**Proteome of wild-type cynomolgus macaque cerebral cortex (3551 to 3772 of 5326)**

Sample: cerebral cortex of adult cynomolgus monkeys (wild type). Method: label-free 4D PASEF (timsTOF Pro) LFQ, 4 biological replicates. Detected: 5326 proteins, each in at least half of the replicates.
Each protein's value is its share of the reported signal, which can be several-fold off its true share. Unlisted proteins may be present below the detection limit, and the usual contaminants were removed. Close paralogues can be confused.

| Rank | Symbol | Protein name | Abundance (ppm) | Detected in |
| --- | --- | --- | --- | --- |
| 3551 | TRAPPC1 | Trafficking protein particle complex subunit | 9.1 | 4/4 |
| 3552 | EGM_09862 | non-specific serine/threonine protein kinase | 9.1 | 4/4 |
| 3553 | A0A2K5UV65 | WNK lysine deficient protein kinase 2 | 9.1 | 4/4 |
| 3554 | I7GCN4 | Elongation factor Tu, mitochondrial | 9.1 | 3/4 |
| 3555 | LUC7L | LUC7 like | 9 | 4/4 |
| 3556 | PRPF6 | Pre-mRNA-processing factor 6 | 9 | 4/4 |
| 3557 | RPL22 | Large ribosomal subunit protein eL22 | 9 | 4/4 |
| 3558 | SNX7 | Sorting nexin-7 | 9 | 3/4 |
| 3559 | NRDC | Nardilysin convertase | 9 | 4/4 |
| 3560 | ITIH1 | Inter-alpha-trypsin inhibitor heavy chain 1 | 9 | 4/4 |
| 3561 | FAIM | Fas apoptotic inhibitory molecule | 9 | 4/4 |
| 3562 | NT5C | 5, 3-nucleotidase, cytosolic | 9 | 4/4 |
| 3563 | EGM_09955 | Bcl-2 Bcl-2 homology region 1-3 domain-containing protein | 9 | 4/4 |
| 3564 | IFI16 | Gamma-interferon-inducible protein 16 | 9 | 4/4 |
| 3565 | SPRYD7 | SPRY domain containing 7 | 9 | 4/4 |
| 3566 | CHMP7 | Charged multivesicular body protein 7 | 9 | 4/4 |
| 3567 | AKAP5 | A-kinase anchoring protein 5 | 8.9 | 4/4 |
| 3568 | DHODH | Dihydroorotate dehydrogenase (quinone), mitochondrial | 8.9 | 4/4 |
| 3569 | COPG2 | Coatomer subunit gamma | 8.9 | 4/4 |
| 3570 | ARL2 | ADP-ribosylation factor-like protein 2 | 8.9 | 4/4 |
| 3571 | RANBP3 | Ran-binding protein 3 | 8.9 | 4/4 |
| 3572 | USP4 | Ubiquitin carboxyl-terminal hydrolase | 8.9 | 4/4 |
| 3573 | SLC25A14 | Solute carrier family 25 member 14 | 8.9 | 4/4 |
| 3574 | ANKRD13D | Ankyrin repeat domain 13D | 8.9 | 4/4 |
| 3575 | SH2D3C | SH2 domain containing 3C | 8.9 | 3/4 |
| 3576 | Q4R824 | MICOS complex subunit MIC60 | 8.9 | 4/4 |
| 3577 | EGM_02850 | Choline/ethanolamine kinase | 8.9 | 4/4 |
| 3578 | EGM_00343 | palmitoyl-protein hydrolase | 8.8 | 4/4 |
| 3579 | MIPEP | Mitochondrial intermediate peptidase | 8.8 | 4/4 |
| 3580 | GSTZ1 | maleylacetoacetate isomerase | 8.8 | 4/4 |
| 3581 | NDUFAF7 | Protein arginine methyltransferase NDUFAF7 | 8.8 | 4/4 |
| 3582 | PNPLA7 | Patatin like phospholipase domain containing 7 | 8.8 | 3/4 |
| 3583 | PLD1 | Phospholipase | 8.8 | 4/4 |
| 3584 | DNAJC19 | DnaJ heat shock protein family (Hsp40) member C19 | 8.8 | 3/4 |
| 3585 | A0A2K5WJR3 | Nudix hydrolase 16 like 1 | 8.8 | 4/4 |
| 3586 | NUP62 | Brain cDNA, clone: QflA-12431, similar to human nucleoporin 62kDa (NUP62), transcript variant 3 | 8.8 | 4/4 |
| 3587 | GALK1 | Galactokinase 1 | 8.8 | 4/4 |
| 3588 | SYT5 | Synaptotagmin 5 | 8.8 | 4/4 |
| 3589 | AGPAT1 | 1-acyl-sn-glycerol-3-phosphate acyltransferase | 8.8 | 4/4 |
| 3590 | EGM_21230 | Pentraxin family member | 8.8 | 3/4 |
| 3591 | EGM_07825 | MitoNEET-related protein 2 | 8.7 | 4/4 |
| 3592 | MPDU1 | Mannose-P-dolichol utilization defect 1 | 8.7 | 4/4 |
| 3593 | DHX29 | ATP-dependent RNA helicase DHX29 | 8.7 | 4/4 |
| 3594 | BZW2 | eIF5-mimic protein 1 | 8.7 | 4/4 |
| 3595 | EGM_08228 | CYH1 protein | 8.7 | 4/4 |
| 3596 | PTRHD1 | aminoacyl-tRNA hydrolase | 8.7 | 4/4 |
| 3597 | RAP2C | Ras-related protein Rap-2 | 8.7 | 4/4 |
| 3598 | MAEA | E3 ubiquitin-protein transferase MAEA | 8.7 | 4/4 |
| 3599 | FAM107B | Family with sequence similarity 107 member B | 8.7 | 4/4 |
| 3600 | RAB33A | RAB33A, member RAS oncogene family | 8.7 | 4/4 |
| 3601 | AASS | Aminoadipate-semialdehyde synthase | 8.7 | 4/4 |
| 3602 | PTPN1 | Tyrosine-protein phosphatase non-receptor type | 8.7 | 4/4 |
| 3603 | AGFG2 | ArfGAP with FG repeats 2 | 8.6 | 4/4 |
| 3604 | HIKESHI | Protein Hikeshi | 8.6 | 4/4 |
| 3605 | SDSL | L-serine ammonia-lyase | 8.6 | 4/4 |
| 3606 | FAM120B | Family with sequence similarity 120B | 8.6 | 4/4 |
| 3607 | TBC1D23 | TBC1 domain family member 23 | 8.6 | 4/4 |
| 3608 | SMARCA5 | SWI/SNF related, matrix associated, actin dependent regulator of chromatin, subfamily a, member 5 | 8.6 | 4/4 |
| 3609 | SCN1B | Sodium voltage-gated channel beta subunit 1 | 8.6 | 4/4 |
| 3610 | CC2D1B | Coiled-coil and C2 domain containing 1B | 8.5 | 4/4 |
| 3611 | EGM_06589 | EF-hand domain-containing protein | 8.5 | 4/4 |
| 3612 | PTCD2 | Pentatricopeptide repeat-containing protein 2, mitochondrial | 8.5 | 4/4 |
| 3613 | DES | Desmin | 8.5 | 4/4 |
| 3614 | RPA2 | Replication protein A2 | 8.5 | 4/4 |
| 3615 | NUBP1 | Cytosolic Fe-S cluster assembly factor NUBP1 | 8.5 | 4/4 |
| 3616 | EGM_18029 | Peptidyl-prolyl cis-trans isomerase | 8.5 | 4/4 |
| 3617 | VASP | Vasodilator stimulated phosphoprotein | 8.5 | 4/4 |
| 3618 | ACOT8 | Acyl-CoA thioesterase 8 | 8.5 | 4/4 |
| 3619 | ADCY9 | Adenylate cyclase 9 | 8.5 | 4/4 |
| 3620 | EGM_14375 | Large ribosomal subunit protein uL1m | 8.5 | 4/4 |
| 3621 | FBXO6 | F-box protein 6 | 8.5 | 4/4 |
| 3622 | NUP93 | Nuclear pore complex protein Nup93 | 8.5 | 4/4 |
| 3623 | COQ7 | 5-demethoxyubiquinone hydroxylase, mitochondrial | 8.5 | 4/4 |
| 3624 | EGM_07998 | Coiled-coil domain-containing protein 43 | 8.5 | 4/4 |
| 3625 | A0A2K5V415 | Guanine nucleotide-binding protein G(O) subunit alpha | 8.5 | 4/4 |
| 3626 | ASAH1 | N-acylsphingosine amidohydrolase 1 | 8.5 | 4/4 |
| 3627 | EGM_12546 | oxoglutarate dehydrogenase (succinyl-transferring) | 8.4 | 4/4 |
| 3628 | NUP98 | Nuclear pore complex protein Nup98-Nup96 | 8.4 | 4/4 |
| 3629 | TFRC | Transferrin receptor protein 1 | 8.4 | 4/4 |
| 3630 | LRRC8B | Leucine rich repeat containing 8 VRAC subunit B | 8.4 | 4/4 |
| 3631 | RAB13 | RAB13, member RAS oncogene family | 8.4 | 4/4 |
| 3632 | CC2D2B | Coiled-coil and C2 domain containing 2B | 8.4 | 4/4 |
| 3633 | EGM_00829 | LRRC8 pannexin-like TM region domain-containing protein | 8.4 | 4/4 |
| 3634 | EGM_01622 | t-SNARE coiled-coil homology domain-containing protein | 8.4 | 4/4 |
| 3635 | ZNF326 | Zinc finger protein 326 | 8.4 | 4/4 |
| 3636 | EGM_16624 | Nidogen-2 | 8.4 | 4/4 |
| 3637 | ITGAM | Integrin subunit alpha M | 8.4 | 4/4 |
| 3638 | TMED8 | Transmembrane p24 trafficking protein family member 8 | 8.4 | 4/4 |
| 3639 | BCAR1 | BCAR1 scaffold protein, Cas family member | 8.3 | 4/4 |
| 3640 | PRKAG1 | Protein kinase AMP-activated non-catalytic subunit gamma 1 | 8.3 | 4/4 |
| 3641 | EFEMP1 | EGF-containing fibulin-like extracellular matrix protein 1 | 8.3 | 4/4 |
| 3642 | EGM_15841 | Sprouty-related, EVH1 domain-containing protein 1 | 8.3 | 4/4 |
| 3643 | RCC1 | Regulator of chromosome condensation 1 | 8.3 | 4/4 |
| 3644 | PET100 | PET100 cytochrome c oxidase chaperone | 8.3 | 4/4 |
| 3645 | PDE4D | Phosphodiesterase | 8.3 | 4/4 |
| 3646 | EGM_15206 | Small ribosomal subunit protein uS12 | 8.3 | 4/4 |
| 3647 | SCN8A | Sodium channel protein | 8.3 | 4/4 |
| 3648 | RPRD1B | Regulation of nuclear pre-mRNA domain-containing protein | 8.3 | 4/4 |
| 3649 | SPECC1L | Cytospin-A | 8.3 | 4/4 |
| 3650 | G7PBX0 | Clavesin-1 | 8.3 | 4/4 |
| 3651 | EGM_13895 | Palmitoyltransferase | 8.3 | 4/4 |
| 3652 | TOP1 | DNA topoisomerase I | 8.2 | 4/4 |
| 3653 | PPP1R14C | Protein phosphatase 1 regulatory subunit 14 | 8.2 | 4/4 |
| 3654 | FAM3C | FAM3 metabolism regulating signaling molecule C | 8.2 | 4/4 |
| 3655 | BTF3 | Transcription factor BTF3 | 8.2 | 4/4 |
| 3656 | RECQL | ATP-dependent DNA helicase | 8.2 | 4/4 |
| 3657 | A0A2K5WDU3 | Phosphatidylinositol transfer protein N-terminal domain-containing protein | 8.2 | 4/4 |
| 3658 | CIB1 | Calcium and integrin binding 1 | 8.2 | 4/4 |
| 3659 | CNPY3 | Canopy FGF signaling regulator 3 | 8.2 | 4/4 |
| 3660 | A0A2K5W914 | Ras association (RalGDS/AF-6) and pleckstrin homology domains 1 | 8.2 | 4/4 |
| 3661 | GAN | Gigaxonin | 8.2 | 4/4 |
| 3662 | LRRTM3 | Leucine-rich repeat transmembrane neuronal protein 3 | 8.2 | 4/4 |
| 3663 | PHF5A | PHD finger protein 5A | 8.2 | 4/4 |
| 3664 | AMZ2 | Archaemetzincin-2 | 8.2 | 4/4 |
| 3665 | DCC | DCC netrin 1 receptor | 8.2 | 4/4 |
| 3666 | SLC39A6 | Solute carrier family 39 member 6 | 8.2 | 4/4 |
| 3667 | MRM3 | Mitochondrial rRNA methyltransferase 3 | 8.2 | 4/4 |
| 3668 | DDHD1 | DDHD domain containing 1 | 8.2 | 4/4 |
| 3669 | GPT | alanine transaminase | 8.2 | 4/4 |
| 3670 | EHBP1 | EH domain binding protein 1 | 8.2 | 4/4 |
| 3671 | ROCK1 | Rho-associated protein kinase | 8.2 | 4/4 |
| 3672 | HERC1 | HECT and RLD domain containing E3 ubiquitin protein ligase family member 1 | 8.1 | 4/4 |
| 3673 | EGM_03768 | Aldehyde dehydrogenase domain-containing protein | 8.1 | 4/4 |
| 3674 | PTEN | Phosphatidylinositol 3,4,5-trisphosphate 3-phosphatase and dual-specificity protein phosphatase PTEN | 8.1 | 4/4 |
| 3675 | LYSMD2 | LysM domain containing 2 | 8.1 | 4/4 |
| 3676 | NINJ2 | Ninjurin 2 | 8.1 | 4/4 |
| 3677 | XRN2 | 5-3 exoribonuclease 2 | 8.1 | 4/4 |
| 3678 | OPHN1 | Oligophrenin-1 | 8.1 | 4/4 |
| 3679 | CLMN | Calmin | 8.1 | 4/4 |
| 3680 | EGM_17493 | NADH dehydrogenase (Ubiquinone) complex I, assembly factor 6 | 8.1 | 4/4 |
| 3681 | G7PVD1 | Prokaryotic-type class I peptide chain release factors domain-containing protein | 8.1 | 4/4 |
| 3682 | SEPTIN10 | Septin | 8.1 | 4/4 |
| 3683 | CSPG4 | Chondroitin sulfate proteoglycan 4 | 8.1 | 4/4 |
| 3684 | EGM_05762 | Potassium voltage-gated channel subfamily A member 4 | 8 | 4/4 |
| 3685 | RRAGB | Ras-related GTP-binding protein | 8 | 4/4 |
| 3686 | EGM_13876 | Enoyl reductase (ER) domain-containing protein | 8 | 4/4 |
| 3687 | MRPL4 | Mitochondrial ribosomal protein L4 | 8 | 4/4 |
| 3688 | NAGLU | N-acetyl-alpha-glucosaminidase | 8 | 3/4 |
| 3689 | KCND3 | Potassium voltage-gated channel subfamily D member 3 | 8 | 4/4 |
| 3690 | DEGS1 | sphingolipid 4-desaturase | 8 | 4/4 |
| 3691 | RAB12 | RAB12, member RAS oncogene family | 8 | 4/4 |
| 3692 | A0A7N9IE95 | Prostamide/prostaglandin F synthase | 8 | 4/4 |
| 3693 | EGM_05539 | Transmembrane protein 132A | 8 | 4/4 |
| 3694 | TMEM106B | Transmembrane protein 106B | 8 | 4/4 |
| 3695 | SF3A2 | Splicing factor 3a subunit 2 | 8 | 4/4 |
| 3696 | A0A7N9CVG3 | Testis cDNA, clone: QtsA-17682, similar to human growth hormone inducible transmembrane protein (GHITM),mRNA, RefSeq: NM_014394.1 | 7.9 | 4/4 |
| 3697 | EGM_17854 | Tumor endothelial marker 7-related protein | 7.9 | 4/4 |
| 3698 | EGM_02320 | Lysosome-associated membrane glycoprotein 5 | 7.9 | 4/4 |
| 3699 | SPATA2 | Spermatogenesis associated 2 | 7.9 | 4/4 |
| 3700 | EGM_20018 | RING-type domain-containing protein | 7.9 | 4/4 |
| 3701 | SEPHS1 | selenide, water dikinase | 7.9 | 4/4 |
| 3702 | NUDT2 | Bis(5-nucleosyl)-tetraphosphatase [asymmetrical] | 7.9 | 4/4 |
| 3703 | EGM_16278 | AP complex mu/sigma subunit domain-containing protein | 7.9 | 4/4 |
| 3704 | EGM_11038 | Ras GTPase-activating protein 2 | 7.9 | 4/4 |
| 3705 | NUDCD1 | NudC domain-containing protein 1 | 7.9 | 4/4 |
| 3706 | NUAK1 | NUAK family kinase 1 | 7.9 | 4/4 |
| 3707 | PABPC4 | Polyadenylate-binding protein | 7.9 | 4/4 |
| 3708 | LAMC3 | Laminin subunit gamma 3 | 7.9 | 4/4 |
| 3709 | CLEC3B | C-type lectin domain family 3 member B | 7.9 | 4/4 |
| 3710 | RAB27B | small monomeric GTPase | 7.8 | 3/4 |
| 3711 | EGM_11687 | RUS family member 1 | 7.8 | 4/4 |
| 3712 | SMCR8 | SMCR8-C9orf72 complex subunit | 7.8 | 4/4 |
| 3713 | PANK2 | Pantothenate kinase 3 | 7.8 | 4/4 |
| 3714 | DPP9 | Dipeptidyl peptidase 9 | 7.8 | 4/4 |
| 3715 | EGM_02342 | U2 small nuclear ribonucleoprotein B | 7.8 | 4/4 |
| 3716 | SEC11C | Signal peptidase complex catalytic subunit SEC11 | 7.8 | 4/4 |
| 3717 | EGM_02275 | DDRGK domain-containing protein 1 | 7.8 | 4/4 |
| 3718 | EGM_11266 | Hemoglobin alpha chain | 7.8 | 3/4 |
| 3719 | A0A8J8XDL0 | ubiquitinyl hydrolase 1 | 7.8 | 4/4 |
| 3720 | SLC4A8 | Anion exchange protein | 7.8 | 4/4 |
| 3721 | CIAO2B | Cytosolic iron-sulfur assembly component 2B | 7.8 | 4/4 |
| 3722 | WDR91 | WD repeat-containing protein 91 | 7.8 | 4/4 |
| 3723 | EGM_18445 | MPN domain-containing protein | 7.8 | 4/4 |
| 3724 | EGM_20141 | Chloride intracellular channel protein | 7.8 | 4/4 |
| 3725 | ECM1 | Extracellular matrix protein 1 | 7.8 | 4/4 |
| 3726 | NTNG2 | Netrin G2 | 7.7 | 4/4 |
| 3727 | HYI | Putative hydroxypyruvate isomerase | 7.7 | 4/4 |
| 3728 | OSBPL9 | Oxysterol-binding protein | 7.7 | 4/4 |
| 3729 | G7P489 | Macaca fascicularis brain cDNA clone: QflA-16109, similar to human ribonuclease T2 (RNASET2), mRNA, RefSeq: NM_003730.3 | 7.7 | 4/4 |
| 3730 | EGM_11282 | Mitochondrial Rho GTPase 2 | 7.7 | 3/4 |
| 3731 | CBR4 | Carbonyl reductase 4 | 7.7 | 4/4 |
| 3732 | ARHGEF6 | Rac/Cdc42 guanine nucleotide exchange factor 6 | 7.7 | 4/4 |
| 3733 | RAB6A | RAB6A, member RAS oncogene family | 7.7 | 4/4 |
| 3734 | PPIH | Peptidyl-prolyl cis-trans isomerase | 7.7 | 4/4 |
| 3735 | WDR11 | WD repeat domain 11 | 7.7 | 4/4 |
| 3736 | ZFYVE19 | Zinc finger FYVE-type containing 19 | 7.7 | 4/4 |
| 3737 | CCAR1 | Cell division cycle and apoptosis regulator 1 | 7.6 | 4/4 |
| 3738 | EGM_11629 | Serine/threonine-protein phosphatase | 7.6 | 4/4 |
| 3739 | EGM_10741 | Protein O-linked-mannose beta-1,4-N-acetylglucosaminyltransferase 2 | 7.6 | 4/4 |
| 3740 | EGM_09128 | Ig-like domain-containing protein | 7.6 | 4/4 |
| 3741 | ROBO2 | Roundabout guidance receptor 2 | 7.6 | 4/4 |
| 3742 | ATP8A2 | Phospholipid-transporting ATPase | 7.6 | 4/4 |
| 3743 | EGM_11291 | Hydroxyacylglutathione hydrolase C-terminal domain-containing protein | 7.6 | 4/4 |
| 3744 | SMAD2 | Mothers against decapentaplegic homolog | 7.6 | 4/4 |
| 3745 | TF | Serotransferrin | 7.6 | 4/4 |
| 3746 | PDZD11 | PDZ domain containing 11 | 7.6 | 4/4 |
| 3747 | A0A2K5VIT1 | MIA SH3 domain ER export factor 2 | 7.6 | 4/4 |
| 3748 | EGM_00138 | Phosphoinositide phospholipase C | 7.5 | 4/4 |
| 3749 | NGLY1 | Peptide-N(4)-(N-acetyl-beta-glucosaminyl)asparagine amidase | 7.5 | 4/4 |
| 3750 | EML2 | EMAP like 2 | 7.5 | 4/4 |
| 3751 | EGM_03118 | Actin filament-binding protein frabin | 7.5 | 4/4 |
| 3752 | EGM_09894 | PNMA family member 8B | 7.5 | 4/4 |
| 3753 | RIMOC1 | RAB7A interacting MON1-CCZ1 complex subunit 1 | 7.5 | 4/4 |
| 3754 | UBE4B | Ubiquitin conjugation factor E4 | 7.5 | 4/4 |
| 3755 | EGM_11274 | Large ribosomal subunit protein bL28m | 7.5 | 4/4 |
| 3756 | MUL1 | Mitochondrial ubiquitin ligase activator of NFKB 1 | 7.5 | 4/4 |
| 3757 | LRBA | LPS responsive beige-like anchor protein | 7.5 | 4/4 |
| 3758 | EGM_18305 | Armadillo-like helical domain-containing protein | 7.5 | 4/4 |
| 3759 | ELP4 | Elongator complex protein 4 | 7.5 | 4/4 |
| 3760 | A0A7N9CLM4 | RRM domain-containing protein | 7.5 | 4/4 |
| 3761 | EGM_00104 | Ubiquitin-like domain-containing protein | 7.5 | 4/4 |
| 3762 | C1orf21 | Chromosome 1 open reading frame 21 | 7.5 | 4/4 |
| 3763 | EGM_08343 | Protein FAM123A | 7.5 | 4/4 |
| 3764 | HAX1 | HCLS1 associated protein X-1 | 7.4 | 4/4 |
| 3765 | PGAM2 | Phosphoglycerate mutase | 7.4 | 4/4 |
| 3766 | EGM_13883 | J domain-containing protein | 7.4 | 4/4 |
| 3767 | DHRS1 | Dehydrogenase/reductase 1 | 7.4 | 3/4 |
| 3768 | CHTOP | Chromatin target of PRMT1 | 7.4 | 4/4 |
| 3769 | EGM_18775 | CBM21 domain-containing protein | 7.4 | 4/4 |
| 3770 | A0A7N9D7B2 | Macaca fascicularis brain cDNA clone: QflA-18909, similar to human EF hand domain containing 1 (EFHD1), mRNA, RefSeq: NM_025202.2 | 7.4 | 4/4 |
| 3771 | EGM_07219 | Mitochondrial import inner membrane translocase subunit TIM22 | 7.4 | 3/4 |
| 3772 | EGM_02932 | Alcadein-beta | 7.4 | 4/4 |